== Toxoplasma gondii TGGT1_252290, Importin subunit alpha ==

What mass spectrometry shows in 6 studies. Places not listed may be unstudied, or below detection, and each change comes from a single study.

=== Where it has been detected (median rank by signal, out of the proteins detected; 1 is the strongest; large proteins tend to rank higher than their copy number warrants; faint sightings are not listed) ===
- tachyzoites  rank 550 of 4400 (3 studies, 380 to 650)
- cultured cells  rank 440 of 2600 (1 study)

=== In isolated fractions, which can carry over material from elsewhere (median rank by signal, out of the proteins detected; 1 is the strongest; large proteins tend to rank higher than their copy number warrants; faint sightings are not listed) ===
- tachyzoites, vesicle-depleted supernatant  rank 140 of 510 (1 study)

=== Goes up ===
- Toxoplasma gondii infection vs uninfected [cultured human cells]: quantified only in infected (n=6)